## Cthrc1, Collagen triple helix repeat-containing protein 1, Mus musculus

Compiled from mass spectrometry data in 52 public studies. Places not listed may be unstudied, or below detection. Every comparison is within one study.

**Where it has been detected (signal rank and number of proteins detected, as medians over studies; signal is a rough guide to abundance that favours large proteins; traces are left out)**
- calvarial osteoblasts — no. 600 of 4800 (1 study)
- blood plasma — no. 470 of 2400 (1 study)
- embryonic fibroblasts — no. 1200 of 6400 (9 studies, middle half 890 to 2000)
- tenocytes — no. 1300 of 6200 (1 study)
- Neuro-2a cells — no. 1400 of 6900 (3 studies, 1100 to 2800)
- skin — no. 920 of 2700 (3 studies, 380 to 3300)
- cerebrospinal fluid — no. 820 of 2100 (2 studies, 600 to 1000)
- cultured microglia — no. 1800 of 7000 (1 study)
- cochlea — no. 760 of 1300 (1 study)
- lung fibroblasts — no. 2100 of 7100 (1 study)
- blood myeloid cells — no. 2000 of 6000 (1 study)
- urine — no. 1200 of 2000 (1 study)
- NIH-3T3 cells — no. 2100 of 5500 (2 studies, 1400 to 2800)
- forepaw — no. 1700 of 3500 (1 study)
- tail tendon — no. 1500 of 2300 (1 study)
- cardiac outflow tract — no. 3000 of 6200 (1 study)
- primary myoblasts — no. 2500 of 4100 (1 study)
- fibroblasts — no. 3600 of 7900 (1 study)
- cortical astrocytes — no. 3400 of 6500 (1 study)
- skeletal muscle — no. 3800 of 7500 (2 studies, 1800 to 5800)
- anterior presomitic mesoderm — no. 4200 of 7800 (1 study)
- posterior presomitic mesoderm — no. 4200 of 7800 (1 study)
- pancreatic islets — no. 3700 of 5500 (1 study)
- hippocampus — no. 4200 of 6800 (1 study)
- cortex — no. 4400 of 6700 (1 study)
- somites — no. 4600 of 7500 (1 study)
- cortical neurons — no. 5800 of 8600 (1 study)

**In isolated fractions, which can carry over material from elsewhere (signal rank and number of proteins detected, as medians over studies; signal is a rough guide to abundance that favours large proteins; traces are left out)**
- embryonic fibroblasts, membranes — no. 670 of 3700 (1 study)

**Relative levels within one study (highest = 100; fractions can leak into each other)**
- cultured microglia 100

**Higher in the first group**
- secreted proteins in concentrated culture supernatant of mouse 9091 pancreatic cancer cells; trametinib plus nintedanib (3 days) vs untreated: 9× (n=3)
- secreted proteins in concentrated culture supernatant of mouse 9091 pancreatic cancer cells; trametinib plus nintedanib (7 days) vs untreated: 1.5× (n=3)
- cochleae of male BALB/c mice vs cochleae of adult male BALB/c mice; neonatal vs normal-hearing adult: 2.3× (n=3)
- murine embryonic fibroblasts; Atxn2l knockout vs wild type: 1.7× (n=5)
- conditioned Opti-MEM medium (secretome) of doxycycline-induced Cas9 mouse embryonic fibroblasts; Dmxl1 and Dmxl2 double knockout vs control sgRNA: quantified only in Dmxl1/2 DKO (n=5)
- mouse embryonic stem cells (E14TG2a) differentiated towards epiblast-like cells; 48 h of epiblast-like cell induction vs untreated: quantified only in 48 h (n=4)
- mouse embryonic stem cells (E14TG2a) differentiated towards epiblast-like cells; 72 h of epiblast-like cell induction vs untreated: quantified only in 72 h (n=4)
- mouse EPP2 pancreatic cancer cells with doxycycline-induced Cas9; Elp3 knockout vs control, both DMSO: 2.1× (n=5)
- mouse EPP2 pancreatic cancer cells with doxycycline-induced Cas9; 50 nM rapamycin (40 h) vs DMSO in control cells: 2.5× (n=5)
- mouse EPP2 pancreatic cancer cells with doxycycline-induced Cas9; Ctu1 knockout vs control, both with 50 nM rapamycin: 1.5× (n=5)
- mouse embryonic stem cell-derived gastruloids; 48 h vs 0 h: quantified only in 48 h (n=3)
- mouse embryonic stem cell-derived gastruloids; 72 h vs 0 h: quantified only in 72 h (n=3)
- mouse embryonic stem cell-derived gastruloids; 96 h vs 0 h: quantified only in 96 h (n=3)
- lung tissue of mice; bleomycin-induced fibrosis at day 28 vs healthy day 0: 4× (n=4)
- lung of adult C57BL/6J mice; bleomycin (21 days) vs PBS, in wild type: 2.2× (n=3)
- neural stem cells differentiated in culture from mouse E14 embryonic stem cells; Mettl9 knockout vs wild type: quantified only in Mettl9 KO (n=3)
- primary myoblasts isolated from mouse gastrocnemius muscle and expanded in culture; ERK inhibitor (24 h) vs DMSO: 1.8× (n=3)
- right ventricle of mice; Pkp2 conditional knockout vs control: 1.5× (n=5)
- sciatic nerve of 4-week-old male mice; spared nerve injury vs sham surgery, 14 days after: 1.9× (n=6)
- laser-capture microdissected tail tendon bundles of C57BL/6 mouse embryos; embryonic day 14.5 vs embryonic day 12.5: 4.7× (n=3)

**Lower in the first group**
- small extracellular vesicles from mouse brain endothelial cells; 1 µM angiotensin II vs control: 2.3× (n=3)
- cultured dorsal root ganglion explants of adult wild-type mice; oxaliplatin (50 uM, 48 h) vs vehicle: 2.4× (n=4)
- cultured dorsal root ganglion explants of adult wild-type mice; oxaliplatin (25 uM, 48 h) vs vehicle: 2.5× (n=4)
- mouse embryonic fibroblasts and early iPSC colonies during reprogramming with Yamanaka factors; CYLD-deficient vs wild-type, day 4 of reprogramming: 2.1× (n=3)
- mouse embryonic fibroblasts and early iPSC colonies during reprogramming with Yamanaka factors; day 3 vs day 0 of reprogramming, wild-type: 2× (n=3)
- mouse embryonic fibroblasts and early iPSC colonies during reprogramming with Yamanaka factors; day 3 vs day 0 of reprogramming, CYLD-deficient: 2× (n=3)
- lung of adult C57BL/6J mice; Adh5 knockout vs wild type, both bleomycin-treated: 1.5× (n=3)
- quiescent primary lung fibroblasts from mice, grown to confluence in culture; 450 mOsm/l medium vs 350 mOsm/l control, both at 37 °C: 1.8× (n=2)
- quiescent primary lung fibroblasts from mice, grown to confluence in culture; 32 °C vs 37 °C, both in 350 mOsm/l medium: 1.8× (n=2)
- conditioned medium of cultured pancreatic cancer cells derived from KPCP mouse tumors; BB94 vs DMSO: 1.5× (n=3)
- back skin of mice; old vs young: 7.2× (n=4)

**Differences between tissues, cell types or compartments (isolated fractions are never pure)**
- FACS-sorted cells from mouse embryonic stem cell-derived gastruloids; RFP-positive vs reporter-negative cells: quantified only in RFP-positive (n=3)
- Mus musculus; somites vs anterior PSM at timepoint 2: 1.9× higher (n=4)